# I79_022098 – Ferritin in Cricetulus griseus

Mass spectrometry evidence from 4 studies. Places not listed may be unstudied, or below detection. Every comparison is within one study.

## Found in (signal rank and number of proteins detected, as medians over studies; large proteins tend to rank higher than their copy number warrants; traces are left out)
- CHO-K1 cells	rank 400 of 910 (3 studies, 140 to 1100)

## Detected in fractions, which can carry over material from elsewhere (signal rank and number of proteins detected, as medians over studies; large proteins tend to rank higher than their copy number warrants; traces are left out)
- CHO cells, subcellular fractions pooled	rank 19 of 4600 (1 study)
- CHO-K1 cells, extracellular vesicles	rank 14 of 280 (1 study)
- CHO-K1 cells, microvesicles	rank 40 of 300 (1 study)

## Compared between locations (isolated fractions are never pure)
- Cricetulus griseus CHO-K1 cells | small extracellular vesicles vs microvesicles, logarithmic phase | 3.9x higher (n=2)
- Cricetulus griseus CHO-K1 cells | small extracellular vesicles vs microvesicles, late death phase | 4.2x higher (n=2)
- Cricetulus griseus CHO-K1 cells | small extracellular vesicles vs soluble host cell protein, late death phase | 6.7x higher (n=2)